calcium channel, voltage-dependent, beta 2 subunit (CACNB2), Sus scrofa

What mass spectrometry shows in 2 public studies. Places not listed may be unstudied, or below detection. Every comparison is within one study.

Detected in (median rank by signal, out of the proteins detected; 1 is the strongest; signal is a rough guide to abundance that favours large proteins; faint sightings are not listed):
right ventricle [#2100 of 5000 (1 study)]
left ventricle [#2200 of 5000 (1 study)]
left atrium [#2700 of 5200 (1 study)]
right atrium [#3000 of 5200 (1 study)]
pituitary gland [#4200 of 6400 (1 study)]